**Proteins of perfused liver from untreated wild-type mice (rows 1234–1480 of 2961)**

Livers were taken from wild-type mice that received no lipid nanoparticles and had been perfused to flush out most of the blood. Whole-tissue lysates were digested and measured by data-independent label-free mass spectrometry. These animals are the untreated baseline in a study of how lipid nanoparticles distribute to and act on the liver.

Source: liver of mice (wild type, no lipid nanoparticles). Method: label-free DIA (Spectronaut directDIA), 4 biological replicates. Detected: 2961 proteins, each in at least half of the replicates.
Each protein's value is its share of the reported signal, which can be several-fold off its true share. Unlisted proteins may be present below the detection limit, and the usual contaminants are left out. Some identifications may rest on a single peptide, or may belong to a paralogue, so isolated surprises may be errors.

| gene | protein id | protein | amount (%) | found in |
| --- | --- | --- | --- | --- |
| Septin7 | O55131 | Septin-7 | 0.02 | 4/4 |
| A1cf | Q5YD48 | APOBEC1 complementation factor | 0.02 | 4/4 |
| Apex1 | P28352 | DNA repair nuclease/redox regulator APEX1 | 0.02 | 4/4 |
| Tsn | Q62348 | Translin | 0.02 | 4/4 |
| Nfs1 | Q9Z1J3 | Cysteine desulfurase | 0.02 | 4/4 |
| Sec24a | Q3U2P1 | Protein transport protein Sec24A | 0.02 | 4/4 |
| Sars1 | P26638 | Serine--tRNA ligase, cytoplasmic | 0.02 | 4/4 |
| Mogs | Q80UM7 | Mannosyl-oligosaccharide glucosidase | 0.02 | 4/4 |
| Rars1 | Q9D0I9 | Arginine--tRNA ligase, cytoplasmic | 0.02 | 4/4 |
| Naxd | Q9CZ42 | ATP-dependent (S)-NAD(P)H-hydrate dehydratase | 0.02 | 4/4 |
| Atp2a2 | O55143 | Sarcoplasmic/endoplasmic reticulum calcium ATPase 2 | 0.02 | 4/4 |
| Eif3d | O70194 | Eukaryotic translation initiation factor 3 subunit D | 0.02 | 4/4 |
| Psmd2 | Q8VDM4 | 26S proteasome non-ATPase regulatory subunit 2 | 0.02 | 4/4 |
| Psmc4 | P54775 | 26S proteasome regulatory subunit 6B | 0.02 | 4/4 |
| Mrpl40 | Q9Z2Q5 | Large ribosomal subunit protein mL40 | 0.02 | 4/4 |
| Ggct | Q9D7X8 | Gamma-glutamylcyclotransferase | 0.02 | 4/4 |
| Ruvbl2 | Q9WTM5 | RuvB-like 2 | 0.02 | 4/4 |
| Mgll | O35678 | Monoglyceride lipase | 0.02 | 4/4 |
| Cyp3a25 | O09158 | Cytochrome P450 3A25 | 0.02 | 4/4 |
| Bpnt1 | Q9Z0S1 | 3'(2'),5'-bisphosphate nucleotidase 1 | 0.02 | 4/4 |
| Gch1 | Q05915 | GTP cyclohydrolase 1 | 0.02 | 4/4 |
| Slc67a1 | Q78KK3 | Solute carrier family 22 member 18 | 0.02 | 4/4 |
| Csnk2b | P67871 | Casein kinase II subunit beta | 0.02 | 4/4 |
| Psmd1 | Q3TXS7 | 26S proteasome non-ATPase regulatory subunit 1 | 0.02 | 4/4 |
| Slco1b2 | Q9JJL3 | Solute carrier organic anion transporter family member 1B2 | 0.019 | 4/4 |
| Ppp2r1a | Q76MZ3 | Serine/threonine-protein phosphatase 2A 65 kDa regulatory subunit A alpha isoform | 0.019 | 4/4 |
| Retreg3 | Q9CQV4 | Reticulophagy regulator 3 | 0.019 | 4/4 |
| Txn2 | P97493 | Thioredoxin, mitochondrial | 0.019 | 4/4 |
| Tpp2 | Q64514 | Tripeptidyl-peptidase 2 | 0.019 | 4/4 |
| Tpmt | O55060 | Thiopurine S-methyltransferase | 0.019 | 4/4 |
| Psmd4 | O35226 | 26S proteasome non-ATPase regulatory subunit 4 | 0.019 | 4/4 |
| Paics | Q9DCL9 | Bifunctional phosphoribosylaminoimidazole carboxylase/phosphoribosylaminoimidazole succinocarboxamide synthetase | 0.019 | 4/4 |
| Sec31a | Q3UPL0 | Protein transport protein Sec31A | 0.019 | 4/4 |
| Ido2 | Q8R0V5 | Indoleamine 2,3-dioxygenase 2 | 0.019 | 4/4 |
| Gclm | O09172 | Glutamate--cysteine ligase regulatory subunit | 0.019 | 4/4 |
| Vapa | Q9WV55 | Vesicle-associated membrane protein-associated protein A | 0.019 | 4/4 |
| Fech | P22315 | Ferrochelatase, mitochondrial | 0.019 | 4/4 |
| Hmgb1 | P63158 | High mobility group protein B1 | 0.019 | 4/4 |
| Slc7a2 | P18581 | Cationic amino acid transporter 2 | 0.019 | 4/4 |
| Ube2m | P61082 | NEDD8-conjugating enzyme Ubc12 | 0.019 | 4/4 |
| Psmd13 | Q9WVJ2 | 26S proteasome non-ATPase regulatory subunit 13 | 0.019 | 4/4 |
| Nme3 | Q9WV85 | Nucleoside diphosphate kinase 3 | 0.019 | 4/4 |
| Glrx5 | Q80Y14 | Glutaredoxin-related protein 5, mitochondrial | 0.019 | 4/4 |
| Hnmt | Q91VF2 | Histamine N-methyltransferase | 0.019 | 4/4 |
| Araf | P04627 | Serine/threonine-protein kinase A-Raf | 0.019 | 4/4 |
| Agfg2 | Q80WC7 | Arf-GAP domain and FG repeat-containing protein 2 | 0.019 | 4/4 |
| Actn4 | P57780 | Alpha-actinin-4 | 0.019 | 4/4 |
| Cd36 | Q08857 | Platelet glycoprotein 4 | 0.019 | 4/4 |
| Psmc3 | O88685 | 26S proteasome regulatory subunit 6A | 0.019 | 4/4 |
| Sult2a2 | P50236 | Sulfotransferase 2A2 | 0.019 | 3/4 |
| Fkbp3 | Q62446 | Peptidyl-prolyl cis-trans isomerase FKBP3 | 0.019 | 4/4 |
| Tns2 | Q8CGB6 | Tensin-2 | 0.019 | 4/4 |
| Arfgap2 | Q99K28 | ADP-ribosylation factor GTPase-activating protein 2 | 0.019 | 4/4 |
| Oxsr1 | Q6P9R2 | Serine/threonine-protein kinase OSR1 | 0.019 | 4/4 |
| Sec13 | Q9D1M0 | Protein SEC13 homolog | 0.019 | 4/4 |
| Cpq | Q9WVJ3 | Carboxypeptidase Q | 0.019 | 4/4 |
| Ola1 | Q9CZ30 | Obg-like ATPase 1 | 0.019 | 4/4 |
| Cacybp | Q9CXW3 | Calcyclin-binding protein | 0.019 | 4/4 |
| Atp6v1b2 | P62814 | V-type proton ATPase subunit B, brain isoform | 0.019 | 4/4 |
| Iba57 | Q8CAK1 | Iron-sulfur cluster assembly factor IBA57, mitochondrial | 0.019 | 4/4 |
| Osbpl9 | A2A8Z1 | Oxysterol-binding protein-related protein 9 | 0.019 | 4/4 |
| Abcg2 | Q7TMS5 | Broad substrate specificity ATP-binding cassette transporter ABCG2 | 0.019 | 4/4 |
| Smap2 | Q7TN29 | Stromal membrane-associated protein 2 | 0.019 | 4/4 |
| Mthfs | Q9D110 | 5-formyltetrahydrofolate cyclo-ligase | 0.019 | 4/4 |
| Dpysl2 | O08553 | Dihydropyrimidinase-related protein 2 | 0.019 | 4/4 |
| Dpp3 | Q99KK7 | Dipeptidyl peptidase 3 | 0.019 | 4/4 |
| Dcps | Q9DAR7 | m7GpppX diphosphatase | 0.019 | 4/4 |
| Vps26a | P40336 | Vacuolar protein sorting-associated protein 26A | 0.019 | 4/4 |
| Ormdl2 | Q9CQZ0 | ORM1-like protein 2 | 0.019 | 4/4 |
| Sh3bgrl3 | Q91VW3 | SH3 domain-binding glutamic acid-rich-like protein 3 | 0.019 | 4/4 |
| Psmd8 | Q9CX56 | 26S proteasome non-ATPase regulatory subunit 8 | 0.019 | 4/4 |
| Eif3f | Q9DCH4 | Eukaryotic translation initiation factor 3 subunit F | 0.019 | 4/4 |
| Vcl | Q64727 | Vinculin | 0.019 | 4/4 |
| Pam16 | Q9CQV1 | Mitochondrial import inner membrane translocase subunit TIM16 | 0.019 | 4/4 |
| Htatip2 | Q9Z2G9 | Protein HTATIP2 | 0.019 | 4/4 |
| Btd | Q8CIF4 | Biotinidase | 0.019 | 4/4 |
| Lactb | Q9EP89 | Serine beta-lactamase-like protein LACTB, mitochondrial | 0.019 | 4/4 |
| Hnrnpa3 | Q8BG05 | Heterogeneous nuclear ribonucleoprotein A3 | 0.019 | 4/4 |
| Tubal3 | Q3UX10 | Tubulin alpha chain-like 3 | 0.019 | 4/4 |
| Phyh | O35386 | Phytanoyl-CoA dioxygenase, peroxisomal | 0.019 | 4/4 |
| Dnaja2 | Q9QYJ0 | DnaJ homolog subfamily A member 2 | 0.019 | 4/4 |
| Septin2 | P42208 | Septin-2 | 0.018 | 4/4 |
| Ldhb | P16125 | L-lactate dehydrogenase B chain | 0.018 | 4/4 |
| Gldc | Q91W43 | Glycine dehydrogenase (decarboxylating), mitochondrial | 0.018 | 4/4 |
| Mrpl58 | Q8R035 | Large ribosomal subunit protein mL62 | 0.018 | 4/4 |
| Pmpca | Q9DC61 | Mitochondrial-processing peptidase subunit alpha | 0.018 | 4/4 |
| Pfkl | P12382 | ATP-dependent 6-phosphofructokinase, liver type | 0.018 | 4/4 |
| Srp54 | P14576 | Signal recognition particle subunit SRP54 | 0.018 | 4/4 |
| Cluh | Q5SW19 | Clustered mitochondria protein homolog | 0.018 | 4/4 |
| Rbp1 | Q00915 | Retinol-binding protein 1 | 0.018 | 4/4 |
| Iigp1 | Q9QZ85 | Interferon-inducible GTPase 1 | 0.018 | 4/4 |
| Cryzl2 | Q3UNZ8 | Quinone oxidoreductase-like protein 2 | 0.018 | 4/4 |
| Sult1b1 | Q9QWG7 | Sulfotransferase 1B1 | 0.018 | 4/4 |
| Taco1 | Q8K0Z7 | Translational activator of cytochrome c oxidase 1 | 0.018 | 4/4 |
| Lonp2 | Q9DBN5 | Lon protease homolog 2, peroxisomal | 0.018 | 4/4 |
| Nap1l1 | P28656 | Nucleosome assembly protein 1-like 1 | 0.018 | 4/4 |
| Etf1 | Q8BWY3 | Eukaryotic peptide chain release factor subunit 1 | 0.018 | 4/4 |
| Apoo | Q9DCZ4 | MICOS complex subunit Mic26 | 0.018 | 4/4 |
| Cisd2 | Q9CQB5 | CDGSH iron-sulfur domain-containing protein 2 | 0.018 | 4/4 |
| Psmd3 | P14685 | 26S proteasome non-ATPase regulatory subunit 3 | 0.018 | 4/4 |
| Hspa4 | Q61316 | Heat shock 70 kDa protein 4 | 0.018 | 4/4 |
| Lipa | Q9Z0M5 | Lysosomal acid lipase/cholesteryl ester hydrolase | 0.018 | 4/4 |
| Cyp4v2 | Q9DBW0 | Cytochrome P450 4V2 | 0.018 | 4/4 |
| Farsa | Q8C0C7 | Phenylalanine--tRNA ligase alpha subunit | 0.018 | 4/4 |
| Dera | Q91YP3 | Deoxyribose-phosphate aldolase | 0.018 | 4/4 |
| Arpc1b | Q9WV32 | Actin-related protein 2/3 complex subunit 1B | 0.018 | 4/4 |
| Gabarapl2 | P60521 | Gamma-aminobutyric acid receptor-associated protein-like 2 | 0.018 | 4/4 |
| Sec61a2 | Q9JLR1 | Protein transport protein Sec61 subunit alpha isoform 2 | 0.018 | 4/4 |
| Septin9 | Q80UG5 | Septin-9 | 0.018 | 4/4 |
| Mtx1 | P47802 | Metaxin-1 | 0.018 | 4/4 |
| Arf4 | P61750 | ADP-ribosylation factor 4 | 0.018 | 4/4 |
| Map2k1 | P31938 | Dual specificity mitogen-activated protein kinase kinase 1 | 0.018 | 4/4 |
| Pigr | O70570 | Polymeric immunoglobulin receptor | 0.018 | 4/4 |
| Eif4g1 | Q6NZJ6 | Eukaryotic translation initiation factor 4 gamma 1 | 0.018 | 4/4 |
| Atp5mj | P56379 | ATP synthase F(0) complex subunit j, mitochondrial | 0.018 | 4/4 |
| Casp3 | P70677 | Caspase-3 | 0.018 | 4/4 |
| Nfia | Q02780 | Nuclear factor 1 A-type | 0.018 | 4/4 |
| Pkm | P52480 | Pyruvate kinase PKM | 0.018 | 4/4 |
| Btf3l4 | Q9CQH7 | Transcription factor BTF3 homolog 4 | 0.018 | 4/4 |
| Itih1 | Q61702 | Inter-alpha-trypsin inhibitor heavy chain H1 | 0.018 | 4/4 |
| Tomm22 | Q9CPQ3 | Mitochondrial import receptor subunit TOM22 homolog | 0.018 | 4/4 |
| Tpk1 | Q9R0M5 | Thiamine pyrophosphokinase 1 | 0.018 | 4/4 |
| Crip2 | Q9DCT8 | Cysteine-rich protein 2 | 0.018 | 4/4 |
| Ociad1 | Q9CRD0 | OCIA domain-containing protein 1 | 0.018 | 4/4 |
| Prrc1 | Q3UPH1 | Protein PRRC1 | 0.018 | 4/4 |
| Fuom | Q8R2K1 | Fucose mutarotase | 0.018 | 4/4 |
| Snx2 | Q9CWK8 | Sorting nexin-2 | 0.018 | 4/4 |
| Lhpp | Q9D7I5 | Phospholysine phosphohistidine inorganic pyrophosphate phosphatase | 0.018 | 4/4 |
| Fabp4 | P04117 | Fatty acid-binding protein, adipocyte | 0.018 | 4/4 |
| Actbl2 | Q8BFZ3 | Beta-actin-like protein 2 | 0.018 | 4/4 |
| H2-Q10 | P01898 | H-2 class I histocompatibility antigen, Q10 alpha chain | 0.018 | 4/4 |
| Itpa | Q9D892 | Inosine triphosphate pyrophosphatase | 0.018 | 4/4 |
| Mrps5 | Q99N87 | Small ribosomal subunit protein uS5m | 0.018 | 4/4 |
| Lrpprc | Q6PB66 | Leucine-rich PPR motif-containing protein, mitochondrial | 0.018 | 4/4 |
| Cyp2j5 | O54749 | Cytochrome P450 2J5 | 0.018 | 4/4 |
| Eprs1 | Q8CGC7 | Bifunctional glutamate/proline--tRNA ligase | 0.018 | 4/4 |
| Sec61a1 | P61620 | Protein transport protein Sec61 subunit alpha isoform 1 | 0.018 | 4/4 |
| Acbd5 | Q5XG73 | Acyl-CoA-binding domain-containing protein 5 | 0.018 | 4/4 |
| Ndufs7 | Q9DC70 | NADH dehydrogenase [ubiquinone] iron-sulfur protein 7, mitochondrial | 0.018 | 4/4 |
| Csde1 | Q91W50 | Cold shock domain-containing protein E1 | 0.018 | 4/4 |
| Eif3b | Q8JZQ9 | Eukaryotic translation initiation factor 3 subunit B | 0.018 | 4/4 |
| Rnpep | Q8VCT3 | Aminopeptidase B | 0.018 | 4/4 |
| Ppt1 | O88531 | Palmitoyl-protein thioesterase 1 | 0.018 | 4/4 |
| Erg28 | Q9ERY9 | Ergosterol biosynthetic protein 28 homolog | 0.018 | 4/4 |
| Dhcr24 | Q8VCH6 | Delta(24)-sterol reductase | 0.018 | 4/4 |
| Eif3e | P60229 | Eukaryotic translation initiation factor 3 subunit E | 0.018 | 4/4 |
| Ap3b1 | Q9Z1T1 | AP-3 complex subunit beta-1 | 0.018 | 4/4 |
| Eif4a2 | P10630 | Eukaryotic initiation factor 4A-II | 0.018 | 4/4 |
| Sntb2 | Q61235 | Beta-2-syntrophin | 0.018 | 4/4 |
| Agmo | Q8BS35 | Alkylglycerol monooxygenase | 0.018 | 4/4 |
| Slc25a42 | Q8R0Y8 | Mitochondrial coenzyme A transporter SLC25A42 | 0.018 | 4/4 |
| Rac2 | Q05144 | Ras-related C3 botulinum toxin substrate 2 | 0.018 | 4/4 |
| Urad | Q283N4 | 2-oxo-4-hydroxy-4-carboxy-5-ureidoimidazoline decarboxylase | 0.018 | 4/4 |
| Ppm1b | P36993 | Protein phosphatase 1B | 0.018 | 4/4 |
| Rab1b | Q9D1G1 | Ras-related protein Rab-1B | 0.018 | 4/4 |
| Nudt16 | Q6P3D0 | U8 snoRNA-decapping enzyme | 0.017 | 4/4 |
| Cnn3 | Q9DAW9 | Calponin-3 | 0.017 | 4/4 |
| Xdh | Q00519 | Xanthine dehydrogenase/oxidase | 0.017 | 4/4 |
| Get3 | O54984 | ATPase GET3 | 0.017 | 4/4 |
| Fgb | Q8K0E8 | Fibrinogen beta chain | 0.017 | 4/4 |
| Prkar1a | Q9DBC7 | cAMP-dependent protein kinase type I-alpha regulatory subunit | 0.017 | 4/4 |
| Slc29a1 | Q9JIM1 | Equilibrative nucleoside transporter 1 | 0.017 | 4/4 |
| Hm13 | Q9D8V0 | Signal peptide peptidase | 0.017 | 4/4 |
| Nap1l4 | Q78ZA7 | Nucleosome assembly protein 1-like 4 | 0.017 | 4/4 |
| Arl1 | P61211 | ADP-ribosylation factor-like protein 1 | 0.017 | 4/4 |
| Rtn4 | Q99P72 | Reticulon-4 | 0.017 | 4/4 |
| Gstm5 | P48774 | Glutathione S-transferase Mu 5 | 0.017 | 4/4 |
| Ehd1 | Q9WVK4 | EH domain-containing protein 1 | 0.017 | 4/4 |
| Sfpq | Q8VIJ6 | Splicing factor, proline- and glutamine-rich | 0.017 | 4/4 |
| Fcgrt | Q61559 | IgG receptor FcRn large subunit p51 | 0.017 | 4/4 |
| Stoml2 | Q99JB2 | Stomatin-like protein 2, mitochondrial | 0.017 | 4/4 |
| Psmb10 | O35955 | Proteasome subunit beta type-10 | 0.017 | 4/4 |
| Nsdhl | Q9R1J0 | Sterol-4-alpha-carboxylate 3-dehydrogenase, decarboxylating | 0.017 | 4/4 |
| Mtap | Q9CQ65 | S-methyl-5'-thioadenosine phosphorylase | 0.017 | 4/4 |
| H2-D1 | P01899 | H-2 class I histocompatibility antigen, D-B alpha chain | 0.017 | 4/4 |
| Ddx1 | Q91VR5 | ATP-dependent RNA helicase DDX1 | 0.017 | 4/4 |
| Ddx3x | Q62167 | ATP-dependent RNA helicase DDX3X | 0.017 | 4/4 |
| Azgp1 | Q64726 | Zinc-alpha-2-glycoprotein | 0.017 | 4/4 |
| Gsdmd | Q9D8T2 | Gasdermin-D | 0.017 | 4/4 |
| Emc2 | Q9CRD2 | ER membrane protein complex subunit 2 | 0.017 | 4/4 |
| Fdft1 | P53798 | Squalene synthase | 0.017 | 4/4 |
| Idi1 | P58044 | Isopentenyl-diphosphate Delta-isomerase 1 | 0.017 | 4/4 |
| Acot1 | O55137 | Acyl-coenzyme A thioesterase 1 | 0.017 | 4/4 |
| Vmp1 | Q99KU0 | Vacuole membrane protein 1 | 0.017 | 4/4 |
| Vps29 | Q9QZ88 | Vacuolar protein sorting-associated protein 29 | 0.017 | 4/4 |
| Vac14 | Q80WQ2 | Protein VAC14 homolog | 0.017 | 4/4 |
| Pdcd6ip | Q9WU78 | Programmed cell death 6-interacting protein | 0.017 | 4/4 |
| Hsd17b7 | O88736 | 3-keto-steroid reductase/17-beta-hydroxysteroid dehydrogenase 7 | 0.017 | 4/4 |
| Casp6 | O08738 | Caspase-6 | 0.017 | 4/4 |
| Cox20 | Q9D7J4 | Cytochrome c oxidase assembly protein COX20, mitochondrial | 0.017 | 4/4 |
| Etnppl | Q8BWU8 | Ethanolamine-phosphate phospho-lyase | 0.017 | 4/4 |
| Plg | P20918 | Plasminogen | 0.017 | 4/4 |
| Abca6 | Q8K441 | ATP-binding cassette sub-family A member 6 | 0.017 | 4/4 |
| Drg2 | Q9QXB9 | Developmentally-regulated GTP-binding protein 2 | 0.017 | 4/4 |
| Nqo1 | Q64669 | NAD(P)H dehydrogenase [quinone] 1 | 0.017 | 4/4 |
| Spcs1 | Q9D958 | Signal peptidase complex subunit 1 | 0.017 | 4/4 |
| Capns1 | O88456 | Calpain small subunit 1 | 0.017 | 4/4 |
| Dtd2 | Q8BHA3 | D-aminoacyl-tRNA deacylase 2 | 0.017 | 4/4 |
| Sacm1l | Q9EP69 | Phosphatidylinositol-3-phosphatase SAC1 | 0.017 | 4/4 |
| Eif3c | Q8R1B4 | Eukaryotic translation initiation factor 3 subunit C | 0.017 | 4/4 |
| Acsm3 | Q3UNX5 | Acyl-coenzyme A synthetase ACSM3, mitochondrial | 0.017 | 4/4 |
| Hectd3 | Q3U487 | E3 ubiquitin-protein ligase HECTD3 | 0.017 | 4/4 |
| Atl3 | Q91YH5 | Atlastin-3 | 0.017 | 4/4 |
| Mmab | Q9D273 | Corrinoid adenosyltransferase MMAB | 0.017 | 4/4 |
| Rbbp9 | O88851 | Serine hydrolase RBBP9 | 0.017 | 4/4 |
| Mmaa | Q8C7H1 | Methylmalonic aciduria type A homolog, mitochondrial | 0.017 | 4/4 |
| Dnajc3 | Q91YW3 | DnaJ homolog subfamily C member 3 | 0.017 | 4/4 |
| Ndufs6 | P52503 | NADH dehydrogenase [ubiquinone] iron-sulfur protein 6, mitochondrial | 0.017 | 4/4 |
| Ptpa | P58389 | Serine/threonine-protein phosphatase 2A activator | 0.017 | 4/4 |
| Mtpn | P62774 | Myotrophin | 0.017 | 4/4 |
| Ndufaf2 | Q59J78 | NADH dehydrogenase [ubiquinone] 1 alpha subcomplex assembly factor 2 | 0.017 | 4/4 |
| Apoc1 | P34928 | Apolipoprotein C-I | 0.017 | 4/4 |
| Ehd4 | Q9EQP2 | EH domain-containing protein 4 | 0.017 | 4/4 |
| Flnb | Q80X90 | Filamin-B | 0.017 | 4/4 |
| Nomo1 | Q6GQT9 | BOS complex subunit NOMO1 | 0.017 | 4/4 |
| Copb1 | Q9JIF7 | Coatomer subunit beta | 0.017 | 4/4 |
| Lrpap1 | P55302 | Alpha-2-macroglobulin receptor-associated protein | 0.017 | 4/4 |
| Arl6ip5 | Q8R5J9 | PRA1 family protein 3 | 0.017 | 4/4 |
| L3hypdh | Q9CXA2 | Trans-L-3-hydroxyproline dehydratase | 0.017 | 4/4 |
| Tbca | P48428 | Tubulin-specific chaperone A | 0.016 | 4/4 |
| Coq7 | P97478 | NADPH-dependent 3-demethoxyubiquinone 3-hydroxylase, mitochondrial | 0.016 | 4/4 |
| Necap1 | Q9CR95 | Adaptin ear-binding coat-associated protein 1 | 0.016 | 4/4 |
| Slc25a45 | Q8CFJ7 | Solute carrier family 25 member 45 | 0.016 | 4/4 |
| Gne | Q91WG8 | Bifunctional UDP-N-acetylglucosamine 2-epimerase/N-acetylmannosamine kinase | 0.016 | 4/4 |
| Ap2b1 | Q9DBG3 | AP-2 complex subunit beta | 0.016 | 4/4 |
| Bche | Q03311 | Cholinesterase | 0.016 | 4/4 |
| Tagln2 | Q9WVA4 | Transgelin-2 | 0.016 | 4/4 |
| Cmas | Q99KK2 | N-acylneuraminate cytidylyltransferase | 0.016 | 4/4 |
| Mri1 | Q9CQT1 | Methylthioribose-1-phosphate isomerase | 0.016 | 4/4 |
| Clic4 | Q9QYB1 | Chloride intracellular channel protein 4 | 0.016 | 4/4 |
| Tpp1 | O89023 | Tripeptidyl-peptidase 1 | 0.016 | 4/4 |
| Gna11 | P21278 | Guanine nucleotide-binding protein subunit alpha-11 | 0.016 | 4/4 |
| Msn | P26041 | Moesin | 0.016 | 4/4 |
| Stard5 | Q9EPQ7 | StAR-related lipid transfer protein 5 | 0.016 | 4/4 |
| Napa | Q9DB05 | Alpha-soluble NSF attachment protein | 0.016 | 4/4 |
| Rab5a | Q9CQD1 | Ras-related protein Rab-5A | 0.016 | 4/4 |
| Stx4 | P70452 | Syntaxin-4 | 0.016 | 4/4 |
| Mrpl2 | Q9D773 | Large ribosomal subunit protein uL2m | 0.016 | 4/4 |
| Tln1 | P26039 | Talin-1 | 0.016 | 4/4 |
| Pycr3 | Q9DCC4 | Pyrroline-5-carboxylate reductase 3 | 0.016 | 4/4 |
| Eif3a | P23116 | Eukaryotic translation initiation factor 3 subunit A | 0.016 | 4/4 |
| Psmd5 | Q8BJY1 | 26S proteasome non-ATPase regulatory subunit 5 | 0.016 | 4/4 |
| Kars1 | Q99MN1 | Lysine--tRNA ligase | 0.016 | 4/4 |
| Ndrg1 | Q62433 | Protein NDRG1 | 0.016 | 4/4 |
| Eif4g2 | Q62448 | Eukaryotic translation initiation factor 4 gamma 2 | 0.016 | 4/4 |
| Syncrip | Q7TMK9 | Heterogeneous nuclear ribonucleoprotein Q | 0.016 | 4/4 |
| Commd3 | Q63829 | COMM domain-containing protein 3 | 0.016 | 4/4 |